**Mus musculus Spaca1 Sperm acrosome membrane-associated protein 1 [Q9DA48]**

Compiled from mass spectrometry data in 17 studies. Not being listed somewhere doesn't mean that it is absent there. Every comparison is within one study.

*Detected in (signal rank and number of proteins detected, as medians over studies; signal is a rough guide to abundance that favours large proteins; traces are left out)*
- sperm	rank 48 of 4200 (3 studies, 22 to 160)
- testis	rank 700 of 4400 (7 studies, 450 to 1900)
- round spermatids	rank 970 of 6100 (2 studies, 630 to 1300)
- epididymal white adipose tissue	rank 2300 of 4400 (1 study)

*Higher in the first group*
- oocytes isolated from mouse ovaries | postnatal day 5 vs day 2 | 21× (n=6)
- sorted male germ cells from mouse testis | round spermatids vs late diplotene spermatocytes | 110× (n=3)
- sorted male germ cells from mouse testis | zygotene vs leptotene spermatocytes | 1.6× (n=3)
- subcutaneous white adipose tissue of male C57BL/6J mice | cold (5 °C) vs thermoneutral (30 °C), 3 weeks | 4.9× (n=5)

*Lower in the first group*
- oocytes isolated from mouse ovaries | postnatal day 15 vs day 10 | quantified only in P10 (n=6)
- sperm from the cauda epididymis of 8-week-old male mice | Tmem232 knockout vs wild type | 2.7× (n=3)
- testis of 11-month-old male mice | human aromatase overexpression (AROM+) vs wild type | 3× (n=3)
- testes of adult mice | Mov10l1 conditional knockout vs littermate control | 32× (n=5)
- testis of six-week-old male C57 mice | NHWD870 (4 mg/kg, 3 weeks) vs untreated | 2.2× (n=3)